# Pseudomonas aeruginosa tatC – Sec-independent protein translocase protein TatC

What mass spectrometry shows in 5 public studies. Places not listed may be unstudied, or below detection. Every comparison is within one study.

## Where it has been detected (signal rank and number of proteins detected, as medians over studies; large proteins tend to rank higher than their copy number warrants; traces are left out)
cultured cells (Pseudomonas aeruginosa with Pseudomonas phage phiKZ) | #1400 of 2700 (1 study)
cultured cells | #2600 of 4100 (3 studies, 1900 to 2600)

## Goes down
hydrogen peroxide (2 h) vs untreated 2 h control, in Pseudomonas aeruginosa clinical isolate LESB58 grown in cation-adjusted Mueller-Hinton broth: 5.2× (n=4)